**Polar metabolites in liver of adult male rats on a Western-style diet after neonatal vehicle treatment (HILIC positive mode)**

Male Sprague Dawley rats were given the sesame-oil vehicle by mouth on postnatal days 1, 3 and 5, as controls for neonatal bisphenol A exposure. From day 180 they ate a Western-style diet high in fat, fructose and cholesterol for 60 days, and their livers were collected after an overnight fast. Polar metabolites were measured by targeted HILIC tandem mass spectrometry in positive ion mode.

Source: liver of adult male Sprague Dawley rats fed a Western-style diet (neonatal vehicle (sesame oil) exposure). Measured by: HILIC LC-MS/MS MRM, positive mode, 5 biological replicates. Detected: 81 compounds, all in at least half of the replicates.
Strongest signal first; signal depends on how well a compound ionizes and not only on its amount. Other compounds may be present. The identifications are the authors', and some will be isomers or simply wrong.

Nicotinamide; CAR 2:0; Betaine; AMP; Hypoxanthine; Isoleucine; Pyroglutamic acid or Pipecolic acid; Histidine; Carnitine; Phenylalanine; Glutamine; Propionylcarnitine; Valine; Lysine; Aminobutyric acid; Urea; Guanidinoacetic acid.
LPC 18:0; GMP; Choline; Deoxycarnitine; Oleic acid; Creatinine; NMN; Xanthine; Proline; N,N-Dimethylglycine; Tryptophan; Phosphocholine; CMP; NAD+; Acetylcholine; Methylnicotinamide; Gly-Leu.
S-Adenosylhomocysteine; 4-Hydroxybutyric acid; Tyrosine; Cytosine; 3-Hydroxykynurenine; Homoserine or Allothreonine; Sarcosine or Alanine; Asparagine; Methylhistidine; UMP; Methylglutaric acid; Cystathionine; 2-Methylglutamic acid; CAR 8:0; Glu-Tyr; Homocysteine; Gly-Gly.
2-Aminooctanoic acid; N-Acetyllysine; Arginine; Phosphoserine; Dimethylarginine; Kynurenine; Serine; 4-Acetamidobutanoic acid; Glutamyl-alanine; XMP; Glu-Glu; dCMP; 2-Aminobutyraldehyde; Ethylmalonic acid; Glutamic acid; Myristic acid; Kynurenic acid.
N-Acetylputrescine; Glycine; Purine; N-Acetylglucosamine 6-phosphate; Ergothioneine; AICAR; S-Ribosyl-homocysteine; Inositol phosphate; Citrulline; Guanosine; 5-Hydroxyindoleacetic acid; Spermidine; Thiamine.

Acetylcarnitine, carnitine, propionylcarnitine and the carnitine precursor deoxycarnitine rank high, fitting the liver's role in fatty acid oxidation. Betaine and N,N-dimethylglycine reflect choline oxidation feeding one-carbon metabolism. These are targeted peak intensities, and ionization efficiency differs between compounds, so ranks across metabolites are only approximate.